Title: HNRNPM (Heterogeneous nuclear ribonucleoprotein M) in Sus scrofa

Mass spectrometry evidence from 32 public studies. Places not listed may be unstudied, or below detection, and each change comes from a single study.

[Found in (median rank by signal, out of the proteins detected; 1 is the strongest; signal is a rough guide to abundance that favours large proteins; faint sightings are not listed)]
- breast [no. 17 of 2200 (1 study)]
- granulosa cells [no. 38 of 3700 (2 studies, 6 to 69)]
- peripheral blood mononuclear cells [no. 50 of 2800 (1 study)]
- pancreatic ductal organoids [no. 110 of 8300 (1 study)]
- endometrium [no. 100 of 5100 (1 study)]
- airway leukocytes [no. 71 of 2400 (1 study)]
- lung [no. 130 of 4200 (2 studies, 92 to 160)]
- ileum [no. 120 of 3300 (1 study)]
- lung lower lobe [no. 150 of 3200 (1 study)]
- pancreas [no. 210 of 6500 (2 studies, 180 to 250)]
- lung upper lobe [no. 150 of 2900 (1 study)]
- duodenum [no. 170 of 3500 (1 study)]
- proximal colon [no. 180 of 3500 (1 study)]
- anterior pituitary cells [no. 250 of 6400 (1 study)]
- kidney [no. 190 of 3300 (1 study)]
- longissimus dorsi muscle [no. 350 of 5100 (1 study)]
- jejunum [no. 320 of 3500 (1 study)]
- right atrium [no. 410 of 5200 (1 study)]
- stomach pylorus [no. 310 of 3000 (1 study)]
- lung [no. 310 of 2800 (2 studies, 220 to 410)]
- cecum [no. 360 of 3500 (1 study)]
- left atrium [no. 460 of 5200 (1 study)]
- distal colon [no. 370 of 3200 (1 study)]
- jejunum (Sus scrofa domesticus with Porcine epidemic diarrhea virus) [no. 240 of 1300 (1 study)]
- liver [no. 410 of 3700 (2 studies, 260 to 560)]
- right ventricle [no. 480 of 5000 (1 study)]
- left ventricle [no. 480 of 5000 (1 study)]
- bladder urothelium [no. 170 of 490 (1 study)]
- jejunum [no. 290 of 1300 (1 study)]
- caudate nucleus [no. 660 of 5100 (1 study)]
- glomerulus [no. 340 of 1400 (1 study)]
- pituitary gland [no. 770 of 6400 (1 study)]
- cerebral cortex [no. 650 of 4600 (1 study)]
- IPEC-J2 cells [no. 480 of 2000 (1 study)]
- IPEC-J2 cells (Sus scrofa with Salmonella enterica) [no. 510 of 2100 (1 study)]
- stomach fundus [no. 560 of 2400 (1 study)]
- heart left ventricle [no. 690 of 2400 (2 studies, 420 to 960)]
- oocytes [no. 680 of 1700 (1 study)]
- skeletal muscle [no. 940 of 3000 (1 study)]
- heart [no. 880 of 2400 (1 study)]

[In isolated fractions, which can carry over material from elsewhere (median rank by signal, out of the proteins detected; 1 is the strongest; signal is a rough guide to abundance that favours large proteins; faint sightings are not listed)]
- breast, decellularized extracellular matrix [no. 64 of 1300 (1 study)]
- liver, microsomes [no. 410 of 1600 (1 study)]

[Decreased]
- longissimus dorsi muscle of large-body Lijiang pigs; 6 months vs 0 months old, large-body Lijiang pigs: 2.8x (n=3)